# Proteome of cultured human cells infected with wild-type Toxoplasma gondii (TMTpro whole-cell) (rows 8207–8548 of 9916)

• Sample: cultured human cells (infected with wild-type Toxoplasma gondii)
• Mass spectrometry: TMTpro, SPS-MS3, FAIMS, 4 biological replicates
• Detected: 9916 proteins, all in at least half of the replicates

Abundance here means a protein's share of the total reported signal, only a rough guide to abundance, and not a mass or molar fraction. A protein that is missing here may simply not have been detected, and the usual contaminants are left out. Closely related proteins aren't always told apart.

rank	gene	protein name	organism	abundance (ppm)
8207	TGGT1_267690	Transmembrane protein	Toxoplasma gondii	4.2
8208	METTL13	eEF1A lysine and N-terminal methyltransferase	Homo sapiens	4.2
8209	PIP4K2C	Phosphatidylinositol 5-phosphate 4-kinase type-2 gamma	Homo sapiens	4.2
8210	TGGT1_212190	RNA recognition motif-containing protein	Toxoplasma gondii	4.2
8211	CHPF	Chondroitin sulfate synthase 2	Homo sapiens	4.2
8212	RIOK2	Serine/threonine-protein kinase RIO2	Homo sapiens	4.2
8213	TGGT1_278940	HECT-type E3 ubiquitin transferase	Toxoplasma gondii	4.2
8214	TGGT1_211010	Myb-like domain-containing protein	Toxoplasma gondii	4.2
8215	CCDC85C	Coiled-coil domain-containing protein 85C	Homo sapiens	4.2
8216	SETMAR	Histone-lysine N-methyltransferase SETMAR	Homo sapiens	4.2
8217	BCL10	B-cell lymphoma/leukemia 10	Homo sapiens	4.2
8218	RP2	Protein XRP2	Homo sapiens	4.2
8219	TGGT1_210760	Putative glutamine amidotransferase	Toxoplasma gondii	4.2
8220	COG1	Conserved oligomeric Golgi complex subunit 1	Homo sapiens	4.2
8221	PIGA	Phosphatidylinositol N-acetylglucosaminyltransferase subunit A	Homo sapiens	4.2
8222	HAUS8	HAUS augmin-like complex subunit 8	Homo sapiens	4.2
8223	UBE3A	Ubiquitin-protein ligase E3A	Homo sapiens	4.2
8224	ATR	Serine/threonine-protein kinase ATR	Homo sapiens	4.2
8225	KDM3A	Lysine-specific demethylase 3A	Homo sapiens	4.2
8226	FOXL2	Forkhead box protein L2	Homo sapiens	4.2
8227	TGGT1_216950	RNA helicase	Toxoplasma gondii	4.2
8228	TGGT1_216780	Uncharacterized protein	Toxoplasma gondii	4.2
8229	DNAJC21	DnaJ homolog subfamily C member 21	Homo sapiens	4.2
8230	SETD1B	Histone-lysine N-methyltransferase SETD1B	Homo sapiens	4.2
8231	CPLX1	Complexin-1	Homo sapiens	4.2
8232	ECEL1	Endothelin-converting enzyme-like 1	Homo sapiens	4.2
8233	MYH3	Myosin-3	Homo sapiens	4.2
8234	MTMR2	Phosphatidylinositol-3,5-bisphosphate 3-phosphatase MTMR2	Homo sapiens	4.2
8235	LYPLAL1	Lysophospholipase-like protein 1	Homo sapiens	4.1
8236	FNBP1	Formin-binding protein 1	Homo sapiens	4.1
8237	EEF1AKMT4/EEF1AKMT4-ECE2	EEF1A lysine methyltransferase 4	Homo sapiens	4.1
8238	CEP95	Centrosomal protein of 95 kDa	Homo sapiens	4.1
8239	RUNX1	Runt-related transcription factor 1	Homo sapiens	4.1
8240	PEX11B	Peroxisomal membrane protein 11B	Homo sapiens	4.1
8241	SENP2	Sentrin-specific protease 2	Homo sapiens	4.1
8242	NAV1	Neuron navigator 1	Homo sapiens	4.1
8243	USP34	Ubiquitin carboxyl-terminal hydrolase 34	Homo sapiens	4.1
8244	ARHGAP23	Rho GTPase-activating protein 23	Homo sapiens	4.1
8245	EHHADH	Peroxisomal bifunctional enzyme	Homo sapiens	4.1
8246	TGGT1_217770	Uncharacterized protein	Toxoplasma gondii	4.1
8247	TLK2	Serine/threonine-protein kinase tousled-like 2	Homo sapiens	4.1
8248	ELF2	ETS-related transcription factor Elf-2	Homo sapiens	4.1
8249	UXS1	UDP-glucuronic acid decarboxylase 1	Homo sapiens	4.1
8250	ABI2	Abl interactor 2	Homo sapiens	4.1
8251	TGGT1_244570	Uncharacterized protein	Toxoplasma gondii	4.1
8252	TGGT1_209080	Transport protein particle (Trapp) component, bet3 protein	Toxoplasma gondii	4.1
8253	LSM5	U6 snRNA-associated Sm-like protein LSm5	Toxoplasma gondii	4.1
8254	PIGG	GPI ethanolamine phosphate transferase 2, catalytic subunit	Homo sapiens	4.1
8255	TGGT1_215100	PP-loop family protein	Toxoplasma gondii	4.1
8256	TGGT1_315120	Transcription initiation factor TFIID 23-30 kDa subunit	Toxoplasma gondii	4.1
8257	TRIM3	Tripartite motif-containing protein 3	Homo sapiens	4.1
8258	TGGT1_297245	Transporter, major facilitator family protein	Toxoplasma gondii	4.1
8259	KCTD3	BTB/POZ domain-containing protein KCTD3	Homo sapiens	4.1
8260	TGGT1_266030	Pre-mRNA-splicing factor 38	Toxoplasma gondii	4.1
8261	ZNF92/ZNF273	Zinc finger protein 92	Homo sapiens	4.1
8262	SAR1A	Small COPII coat GTPase SAR1A	Homo sapiens	4.1
8263	EHD4	EH domain-containing protein 4	Homo sapiens	4.1
8264	ARG2	Arginase-2, mitochondrial	Homo sapiens	4.1
8265	LZTS2	Leucine zipper putative tumor suppressor 2	Homo sapiens	4.1
8266	GOLM2	Protein GOLM2	Homo sapiens	4.1
8267	UBFD1	Ubiquitin domain-containing protein UBFD1	Homo sapiens	4.1
8268	MYBL2	Myb-related protein B	Homo sapiens	4.1
8269	PKP2	Plakophilin-2	Homo sapiens	4.1
8270	TGGT1_211340	Uncharacterized protein	Toxoplasma gondii	4.1
8271	YPEL5	Protein yippee-like 5	Homo sapiens	4.1
8272	TIMM17B	Mitochondrial import inner membrane translocase subunit Tim17-B	Homo sapiens	4.1
8273	CEPT1	Choline/ethanolaminephosphotransferase 1	Homo sapiens	4.1
8274	TGGT1_318300	Uncharacterized protein	Toxoplasma gondii	4.1
8275	TGGT1_202250	Transmembrane protein	Toxoplasma gondii	4.1
8276	TGGT1_228200	Vacuolar (H+)-atpase g subunit protein	Toxoplasma gondii	4
8277	MORC3	MORC family CW-type zinc finger protein 3	Homo sapiens	4
8278	TGGT1_206630	CAAX protease self-immunity protein	Toxoplasma gondii	4
8279	DMAC2L	ATP synthase subunit s, mitochondrial	Homo sapiens	4
8280	SPINDOC	Spindlin interactor and repressor of chromatin-binding protein	Homo sapiens	4
8281	ZMAT5	Zinc finger matrin-type protein 5	Homo sapiens	4
8282	TGGT1_265280	Rhodanese domain-containing protein	Toxoplasma gondii	4
8283	POLR3K	DNA-directed RNA polymerase III subunit RPC10	Homo sapiens	4
8284	NCKAP5L	Nck-associated protein 5-like	Homo sapiens	4
8285	BICD1	Protein bicaudal D homolog 1	Homo sapiens	4
8286	MIGA2	Mitoguardin 2	Homo sapiens	4
8287	TGGT1_255740	RNA polymerase II subunit B1 CTD phosphatase RPAP2 homolog	Toxoplasma gondii	4
8288	KIF13A	Kinesin-like protein KIF13A	Homo sapiens	4
8289	ALKBH2	DNA oxidative demethylase ALKBH2	Homo sapiens	4
8290	TRABD	TraB domain-containing protein	Homo sapiens	4
8291	TGGT1_319590	AAA domain protein	Toxoplasma gondii	4
8292	ST7/ST7L	Suppressor of tumorigenicity 7 protein	Homo sapiens	4
8293	IL18	Interleukin-18	Homo sapiens	4
8294	TGGT1_305190	CorA family Mg2+ transporter protein	Toxoplasma gondii	4
8295	TGGT1_277260	Uncharacterized protein	Toxoplasma gondii	4
8296	ACAD10	Acyl-CoA dehydrogenase family member 10	Homo sapiens	4
8297	MAP3K7	Mitogen-activated protein kinase kinase kinase 7	Homo sapiens	4
8298	EIF4E2	Eukaryotic translation initiation factor 4E type 2	Homo sapiens	4
8299	TRABD2A	Metalloprotease TIKI1	Homo sapiens	4
8300	RALBP1	RalA-binding protein 1	Homo sapiens	4
8301	ZNF574	Zinc finger protein 574	Homo sapiens	4
8302	TGGT1_288250	Uncharacterized protein	Toxoplasma gondii	4
8303	TGGT1_221600	Oligomerization domain protein	Toxoplasma gondii	4
8304	NEDD1	Protein NEDD1	Homo sapiens	4
8305	TGGT1_225510	RAP domain-containing protein	Toxoplasma gondii	4
8306	TGGT1_202020	DnAK-TPR	Toxoplasma gondii	3.9
8307	TGGT1_204500	Uncharacterized protein	Toxoplasma gondii	3.9
8308	METTL16	RNA N(6)-adenosine-methyltransferase METTL16	Homo sapiens	3.9
8309	MASTL	Serine/threonine-protein kinase greatwall	Homo sapiens	3.9
8310	HSDL1	Inactive hydroxysteroid dehydrogenase-like protein 1	Homo sapiens	3.9
8311	TGGT1_268340	UDP-N-acetylglucosamine transferase subunit ALG13	Toxoplasma gondii	3.9
8312	CRAMP1	Protein cramped-like	Homo sapiens	3.9
8313	MRGBP	MRG/MORF4L-binding protein	Homo sapiens	3.9
8314	KDM6A	Lysine-specific demethylase 6A	Homo sapiens	3.9
8315	TGGT1_246770	AP2-coincident C-terminal domain-containing protein	Toxoplasma gondii	3.9
8316	PTTG1	Securin	Homo sapiens	3.9
8317	TGGT1_207400	Splicing factor YJU2	Toxoplasma gondii	3.9
8318	TGGT1_262610	Transmembrane protein	Toxoplasma gondii	3.9
8319	PUM2	Pumilio homolog 2	Homo sapiens	3.9
8320	TGGT1_285500	Transmembrane protein	Toxoplasma gondii	3.9
8321	PSMC3IP	Homologous-pairing protein 2 homolog	Homo sapiens	3.9
8322	TGGT1_212940	Condensin-2 complex subunit H2 C-terminal domain-containing protein	Toxoplasma gondii	3.9
8323	GPAA1	GPI-anchor transamidase component GPAA1	Homo sapiens	3.9
8324	DPCD	Protein DPCD	Homo sapiens	3.9
8325	TGGT1_251490	ACR, COG2135 domain-containing protein	Toxoplasma gondii	3.9
8326	TGGT1_257770	Histone lysine methyltransferase SET2	Toxoplasma gondii	3.9
8327	TGGT1_217850	Sucrose-6F-phosphate phosphohydrolase	Toxoplasma gondii	3.9
8328	WASHC4	WASH complex subunit 4	Homo sapiens	3.9
8329	TGGT1_226600	Putative syntaxin 5	Toxoplasma gondii	3.9
8330	TGGT1_247680	Uncharacterized protein	Toxoplasma gondii	3.9
8331	FAM114A2	Protein FAM114A2	Homo sapiens	3.9
8332	CEP89	Centrosomal protein of 89 kDa	Homo sapiens	3.9
8333	NFATC2IP	NFATC2-interacting protein	Homo sapiens	3.9
8334	FOXP4	Forkhead box protein P4	Homo sapiens	3.9
8335	PCNX3	Pecanex-like protein 3	Homo sapiens	3.9
8336	TRMT5	tRNA (guanine(37)-N(1))-methyltransferase	Homo sapiens	3.9
8337	NAB1	NGFI-A-binding protein 1	Homo sapiens	3.9
8338	HM13	Signal peptide peptidase	Homo sapiens	3.9
8339	TGGT1_320000	SCY kinase (Incomplete catalytic triad)	Toxoplasma gondii	3.9
8340	COMMD10	COMM domain-containing protein 10	Homo sapiens	3.9
8341	EFL1	Elongation factor-like GTPase 1	Homo sapiens	3.9
8342	EIF4EBP1	Eukaryotic translation initiation factor 4E-binding protein 1	Homo sapiens	3.8
8343	VPS13A	Intermembrane lipid transfer protein VPS13A	Homo sapiens	3.8
8344	GDF15	Growth/differentiation factor 15	Homo sapiens	3.8
8345	TGGT1_306440	RING-type E3 ubiquitin transferase	Toxoplasma gondii	3.8
8346	TGGT1_230118	Uncharacterized protein	Toxoplasma gondii	3.8
8347	TGGT1_251460	Uncharacterized protein	Toxoplasma gondii	3.8
8348	OTULIN	Ubiquitin thioesterase otulin	Homo sapiens	3.8
8349	RIMS1	Regulating synaptic membrane exocytosis protein 1	Homo sapiens	3.8
8350	CEP44	Centrosomal protein of 44 kDa	Homo sapiens	3.8
8351	ZNF131	Zinc finger protein 131	Homo sapiens	3.8
8352	GIT1	ARF GTPase-activating protein GIT1	Homo sapiens	3.8
8353	COL6A1	Collagen alpha-1(VI) chain	Homo sapiens	3.8
8354	COG5	Conserved oligomeric Golgi complex subunit 5	Homo sapiens	3.8
8355	NEMP1	Nuclear envelope integral membrane protein 1	Homo sapiens	3.8
8356	KATNB1	Katanin p80 WD40 repeat-containing subunit B1	Homo sapiens	3.8
8357	B3GALT6	Beta-1,3-galactosyltransferase 6	Homo sapiens	3.8
8358	TGGT1_213930	3' exoribonuclease family, domain 1 domain-containing protein	Toxoplasma gondii	3.8
8359	TRAIP	E3 ubiquitin-protein ligase TRAIP	Homo sapiens	3.8
8360	MTUS1	Microtubule-associated tumor suppressor 1	Homo sapiens	3.8
8361	MBP	Myelin basic protein	Homo sapiens	3.8
8362	RAB32	Ras-related protein Rab-32	Homo sapiens	3.8
8363	TGGT1_206300	SAM-dependent methyltransferase RsmB-F/NOP2-type catalytic core domain-containing protein	Toxoplasma gondii	3.8
8364	FABP3	Fatty acid-binding protein, heart	Homo sapiens	3.8
8365	PLCD3	1-phosphatidylinositol 4,5-bisphosphate phosphodiesterase delta-3	Homo sapiens	3.8
8366	DYNLT3	Dynein light chain Tctex-type 3	Homo sapiens	3.8
8367	PDCL3	Phosducin-like protein 3	Homo sapiens	3.8
8368	BAD	Bcl2-associated agonist of cell death	Homo sapiens	3.8
8369	SAV1	Protein salvador homolog 1	Homo sapiens	3.8
8370	TGGT1_261260A	Histone lysine demethylase JMJD6a	Toxoplasma gondii	3.8
8371	LMF2	Lipase maturation factor 2	Homo sapiens	3.8
8372	TGGT1_284180	Uncharacterized protein	Toxoplasma gondii	3.8
8373	ZNF407	Zinc finger protein 407	Homo sapiens	3.8
8374	KCTD5	BTB/POZ domain-containing protein KCTD5	Homo sapiens	3.8
8375	TGGT1_264960	Uncharacterized protein	Toxoplasma gondii	3.8
8376	UBAP1	Ubiquitin-associated protein 1	Homo sapiens	3.8
8377	TGGT1_236820	Uncharacterized protein	Toxoplasma gondii	3.8
8378	ZKSCAN4	Zinc finger protein with KRAB and SCAN domains 4	Homo sapiens	3.7
8379	ZBTB10	Zinc finger and BTB domain-containing protein 10	Homo sapiens	3.7
8380	SHROOM3	Protein Shroom3	Homo sapiens	3.7
8381	PMS2	Mismatch repair endonuclease PMS2	Homo sapiens	3.7
8382	SFR1	Swi5-dependent recombination DNA repair protein 1 homolog	Homo sapiens	3.7
8383	TGGT1_314030	Uncharacterized protein	Toxoplasma gondii	3.7
8384	TGGT1_462965	Formin domain-containing protein	Toxoplasma gondii	3.7
8385	MANBA	Beta-mannosidase	Homo sapiens	3.7
8386	RMND5A	E3 ubiquitin-protein transferase RMND5A	Homo sapiens	3.7
8387	COG6	Conserved oligomeric Golgi complex subunit 6	Homo sapiens	3.7
8388	RNF138	E3 ubiquitin-protein ligase RNF138	Homo sapiens	3.7
8389	KDSR	3-ketodihydrosphingosine reductase	Homo sapiens	3.7
8390	NABP2	SOSS complex subunit B1	Homo sapiens	3.7
8391	RTEL1	Regulator of telomere elongation helicase 1	Homo sapiens	3.7
8392	ARHGAP35	Rho GTPase-activating protein 35	Homo sapiens	3.7
8393	TGGT1_270810	Uncharacterized protein	Toxoplasma gondii	3.7
8394	TGGT1_226020	Transporter, major facilitator family protein	Toxoplasma gondii	3.7
8395	LENG9	Leukocyte receptor cluster member 9	Homo sapiens	3.7
8396	TGGT1_205640	Uncharacterized protein	Toxoplasma gondii	3.7
8397	ALKBH1	Nucleic acid dioxygenase ALKBH1	Homo sapiens	3.7
8398	ZNF35	Zinc finger protein 35	Homo sapiens	3.7
8399	CLK2	Dual specificity protein kinase CLK2	Homo sapiens	3.7
8400	PDCL	Phosducin-like protein	Homo sapiens	3.7
8401	DNAAF5	Dynein axonemal assembly factor 5	Homo sapiens	3.7
8402	PITPNC1	Cytoplasmic phosphatidylinositol transfer protein 1	Homo sapiens	3.7
8403	MTFR2	Mitochondrial fission regulator 2	Homo sapiens	3.7
8404	SLC39A6	Zinc transporter ZIP6	Homo sapiens	3.7
8405	TGGT1_203910	TBC domain-containing protein	Toxoplasma gondii	3.7
8406	TGGT1_294750	Uncharacterized protein	Toxoplasma gondii	3.7
8407	CEP295	Centrosomal protein of 295 kDa	Homo sapiens	3.7
8408	TGGT1_258710	T-complex protein 10 domain-containing protein	Toxoplasma gondii	3.7
8409	TGGT1_310270	Mic1 domain-containing protein	Toxoplasma gondii	3.7
8410	BAZ2B	Bromodomain adjacent to zinc finger domain protein 2B	Homo sapiens	3.7
8411	USP11	Ubiquitin carboxyl-terminal hydrolase 11	Homo sapiens	3.7
8412	MAP2K4	Dual specificity mitogen-activated protein kinase kinase 4	Homo sapiens	3.7
8413	H6PD	GDH/6PGL endoplasmic bifunctional protein	Homo sapiens	3.7
8414	PALB2	Partner and localizer of BRCA2	Homo sapiens	3.7
8415	NUDCD3	NudC domain-containing protein 3	Homo sapiens	3.7
8416	TGGT1_252400	HIT zinc finger protein	Toxoplasma gondii	3.7
8417	TGGT1_223790	Apicomplexan specific, related protein	Toxoplasma gondii	3.7
8418	TGGT1_253800	Putative ribosomal protein L15	Toxoplasma gondii	3.7
8419	COX7A2L	Cytochrome c oxidase subunit 7A2-like, mitochondrial	Homo sapiens	3.7
8420	ZNF562/ZNF561	Zinc finger protein 562	Homo sapiens	3.7
8421	IFITM3	Interferon-induced transmembrane protein 3	Homo sapiens	3.7
8422	SMG6	Telomerase-binding protein EST1A	Homo sapiens	3.7
8423	BRCC3	Lys-63-specific deubiquitinase BRCC36	Homo sapiens	3.7
8424	TRMT11	tRNA (guanine(10)-N(2))-methyltransferase TRMT11	Homo sapiens	3.7
8425	TGGT1_314422	Rhodanese family domain-containing protein	Toxoplasma gondii	3.6
8426	KCTD12	BTB/POZ domain-containing protein KCTD12	Homo sapiens	3.6
8427	IREB2	Iron-responsive element-binding protein 2	Homo sapiens	3.6
8428	TGGT1_247590	Methyltransferase domain-containing protein	Toxoplasma gondii	3.6
8429	SERPINB8	Serpin B8	Homo sapiens	3.6
8430	TGGT1_290870	Patched family protein	Toxoplasma gondii	3.6
8431	C2orf69	Mitochondrial protein C2orf69	Homo sapiens	3.6
8432	ERF	ETS domain-containing transcription factor ERF	Homo sapiens	3.6
8433	PARVB	Beta-parvin	Homo sapiens	3.6
8434	SLC19A1	Reduced folate transporter	Homo sapiens	3.6
8435	MAVS	Mitochondrial antiviral-signaling protein	Homo sapiens	3.6
8436	TGGT1_268690	Transmembrane protein	Toxoplasma gondii	3.6
8437	ZNF691	Zinc finger protein 691	Homo sapiens	3.6
8438	ASXL1	Polycomb group protein ASXL1	Homo sapiens	3.6
8439	PRPS2	Ribose-phosphate pyrophosphokinase 2	Homo sapiens	3.6
8440	TGGT1_301690	Transmembrane protein	Toxoplasma gondii	3.6
8441	WDR83	WD repeat domain-containing protein 83	Homo sapiens	3.6
8442	HDAC4	Histone deacetylase 4	Homo sapiens	3.6
8443	PEX5	Peroxisomal targeting signal 1 receptor	Homo sapiens	3.6
8444	TGGT1_202470	rRNA metabolism protein, SBDS family protein	Toxoplasma gondii	3.6
8445	HOMER1	Homer protein homolog 1	Homo sapiens	3.6
8446	ERCC6L	DNA excision repair protein ERCC-6-like	Homo sapiens	3.6
8447	RAP1GDS1	Rap1 GTPase-GDP dissociation stimulator 1	Homo sapiens	3.6
8448	RNF10	E3 ubiquitin-protein ligase RNF10	Homo sapiens	3.6
8449	TMEM134	Transmembrane protein 134	Homo sapiens	3.6
8450	TGGT1_264160	RNA helicase	Toxoplasma gondii	3.6
8451	DYRK1A/DYRK1B	Dual specificity tyrosine-phosphorylation-regulated kinase 1A	Homo sapiens	3.6
8452	CISD3	CDGSH iron-sulfur domain-containing protein 3, mitochondrial	Homo sapiens	3.6
8453	TGGT1_213240	Transmembrane protein	Toxoplasma gondii	3.6
8454	TGGT1_299130	Uncharacterized protein	Toxoplasma gondii	3.6
8455	TGGT1_314910	Starch binding domain-containing protein	Toxoplasma gondii	3.6
8456	ARPC5L	Actin-related protein 2/3 complex subunit 5-like protein	Homo sapiens	3.6
8457	XPO7	Exportin 7	Homo sapiens	3.5
8458	TGGT1_292170	Putative histone lysine methyltransferase, SET	Toxoplasma gondii	3.5
8459	NETO2	Neuropilin and tolloid-like protein 2	Homo sapiens	3.5
8460	FPGS	Folylpolyglutamate synthase, mitochondrial	Homo sapiens	3.5
8461	RPE	Ribulose-phosphate 3-epimerase	Homo sapiens	3.5
8462	TGGT1_410650	Tubulin-binding cofactor A	Toxoplasma gondii	3.5
8463	ZNF668	Zinc finger protein 668	Homo sapiens	3.5
8464	ZNF616	Zinc finger protein 616	Homo sapiens	3.5
8465	HEXIM2	Protein HEXIM2	Homo sapiens	3.5
8466	OBI1	ORC ubiquitin ligase 1	Homo sapiens	3.5
8467	AHRR	Aryl hydrocarbon receptor repressor	Homo sapiens	3.5
8468	IPO4	Importin-4	Homo sapiens	3.5
8469	TGGT1_305590	ABC transporter transmembrane region domain-containing protein	Toxoplasma gondii	3.5
8470	TGGT1_239250	Diacylglycerol kinase	Toxoplasma gondii	3.5
8471	GPC5	Glypican-5	Homo sapiens	3.5
8472	TMEM59	Transmembrane protein 59	Homo sapiens	3.5
8473	TGGT1_312370	RNA pseudouridine synthase superfamily protein	Toxoplasma gondii	3.5
8474	TGGT1_288190	Uncharacterized protein	Toxoplasma gondii	3.5
8475	PLEKHG3	Pleckstrin homology domain-containing family G member 3	Homo sapiens	3.5
8476	TGGT1_295060	Exonuclease	Toxoplasma gondii	3.5
8477	ARHGEF12	Rho guanine nucleotide exchange factor 12	Homo sapiens	3.5
8478	TGGT1_268990	Uncharacterized protein	Toxoplasma gondii	3.5
8479	UBAC1	Ubiquitin-associated domain-containing protein 1	Homo sapiens	3.5
8480	BLOC1S1	Biogenesis of lysosome-related organelles complex 1 subunit 1	Homo sapiens	3.5
8481	E2F7	Transcription factor E2F7	Homo sapiens	3.5
8482	IFT20	Intraflagellar transport protein 20 homolog	Homo sapiens	3.5
8483	MCC	Colorectal mutant cancer protein	Homo sapiens	3.5
8484	TGGT1_233830	THUMP domain-containing protein	Toxoplasma gondii	3.5
8485	TGGT1_277940	Uncharacterized protein	Toxoplasma gondii	3.5
8486	TGGT1_309940	Phospholipase D active site domain-containing protein	Toxoplasma gondii	3.5
8487	UBE2Z	Ubiquitin-conjugating enzyme E2 Z	Homo sapiens	3.5
8488	MITF/TFEB	Microphthalmia-associated transcription factor	Homo sapiens	3.5
8489	PPP3CC	Serine/threonine-protein phosphatase 2B catalytic subunit gamma isoform	Homo sapiens	3.5
8490	TGGT1_308590	COP9 signalosome complex subunit 5	Toxoplasma gondii	3.5
8491	TGGT1_203010	Aurora kinase	Toxoplasma gondii	3.5
8492	ZRSR2/ZRSR2P1	U2 small nuclear ribonucleoprotein auxiliary factor 35 kDa subunit-related protein 2	Homo sapiens	3.5
8493	TGGT1_230950	HEAT repeat-containing protein	Toxoplasma gondii	3.5
8494	TGGT1_316520	1,4-alpha-glucan branching enzyme	Toxoplasma gondii	3.5
8495	MAU2	MAU2 chromatid cohesion factor homolog	Homo sapiens	3.5
8496	RILPL1	RILP-like protein 1	Homo sapiens	3.5
8497	TGGT1_227300	Uncharacterized protein	Toxoplasma gondii	3.5
8498	PHF1	PHD finger protein 1	Homo sapiens	3.5
8499	EMC9	ER membrane protein complex subunit 9	Homo sapiens	3.5
8500	TGGT1_216370	Uncharacterized protein	Toxoplasma gondii	3.5
8501	USP28	Ubiquitin carboxyl-terminal hydrolase 28	Homo sapiens	3.4
8502	ACY1	Aminoacylase-1	Homo sapiens	3.4
8503	HOXB7	Homeobox protein Hox-B7	Homo sapiens	3.4
8504	PIP5K1A	Phosphatidylinositol 4-phosphate 5-kinase type-1 alpha	Homo sapiens	3.4
8505	TUBB1	Tubulin beta-1 chain	Homo sapiens	3.4
8506	DNAJC17	DnaJ homolog subfamily C member 17	Homo sapiens	3.4
8507	TTC13	Tetratricopeptide repeat protein 13	Homo sapiens	3.4
8508	UNC13D	Protein unc-13 homolog D	Homo sapiens	3.4
8509	MVK	Mevalonate kinase	Homo sapiens	3.4
8510	TGGT1_216840	Uncharacterized protein	Toxoplasma gondii	3.4
8511	ISCA2	Iron-sulfur cluster assembly 2 homolog, mitochondrial	Homo sapiens	3.4
8512	CXorf38	Uncharacterized protein CXorf38	Homo sapiens	3.4
8513	PAFAH1B2	Platelet-activating factor acetylhydrolase IB subunit alpha2	Homo sapiens	3.4
8514	TGGT1_214310	Uncharacterized protein	Toxoplasma gondii	3.4
8515	FMNL2	Formin-like protein 2	Homo sapiens	3.4
8516	TGGT1_313790	Centrosomal protein of 44 kDa	Toxoplasma gondii	3.4
8517	RLIM	E3 ubiquitin-protein ligase RLIM	Homo sapiens	3.4
8518	TGGT1_214830	Exportin-T	Toxoplasma gondii	3.4
8519	SHB	SH2 domain-containing adapter protein B	Homo sapiens	3.4
8520	TGGT1_221990	Uncharacterized protein	Toxoplasma gondii	3.4
8521	USP4	Ubiquitin carboxyl-terminal hydrolase 4	Homo sapiens	3.4
8522	SSNA1	Microtubule nucleation factor SSNA1	Homo sapiens	3.4
8523	pk	Protein kinase	Homo sapiens	3.4
8524	TRIM2	Tripartite motif-containing protein 2	Homo sapiens	3.4
8525	TGGT1_249950	Protein MAK16 homolog	Toxoplasma gondii	3.4
8526	HERC1	Probable E3 ubiquitin-protein ligase HERC1	Homo sapiens	3.4
8527	RASSF8	Ras association domain-containing protein 8	Homo sapiens	3.4
8528	LYSMD3	LysM and putative peptidoglycan-binding domain-containing protein 3	Homo sapiens	3.4
8529	LRP12	Low-density lipoprotein receptor-related protein 12	Homo sapiens	3.4
8530	OSBPL6	Oxysterol-binding protein-related protein 6	Homo sapiens	3.4
8531	EAPP	E2F-associated phosphoprotein	Homo sapiens	3.4
8532	FUT11	GDP-fucose protein O-fucosyltransferase 4	Homo sapiens	3.4
8533	AMBRA1	Activating molecule in BECN1-regulated autophagy protein 1	Homo sapiens	3.4
8534	MRTFA	Myocardin-related transcription factor A	Homo sapiens	3.3
8535	TGGT1_235730	Uncharacterized protein	Toxoplasma gondii	3.3
8536	TGGT1_264790	Uncharacterized protein	Toxoplasma gondii	3.3
8537	SLC26A6	Solute carrier family 26 member 6	Homo sapiens	3.3
8538	NT5C	5'(3')-deoxyribonucleotidase, cytosolic type	Homo sapiens	3.3
8539	TGGT1_248445	Uncharacterized protein	Toxoplasma gondii	3.3
8540	IP6K1	Inositol hexakisphosphate kinase 1	Homo sapiens	3.3
8541	TGGT1_264200	Uroporphyrinogen-III synthase	Toxoplasma gondii	3.3
8542	TGGT1_224700	Uncharacterized protein	Toxoplasma gondii	3.3
8543	EXT1	Exostosin-1	Homo sapiens	3.3
8544	METTL14	N(6)-adenosine-methyltransferase non-catalytic subunit METTL14	Homo sapiens	3.3
8545	TIMM21	Mitochondrial import inner membrane translocase subunit Tim21	Homo sapiens	3.3
8546	APOBEC3B/APOBEC3D	DNA dC->dU-editing enzyme APOBEC-3B	Homo sapiens	3.3
8547	ASCC1	Activating signal cointegrator 1 complex subunit 1	Homo sapiens	3.3
8548	LRP6	Low-density lipoprotein receptor-related protein 6	Homo sapiens	3.3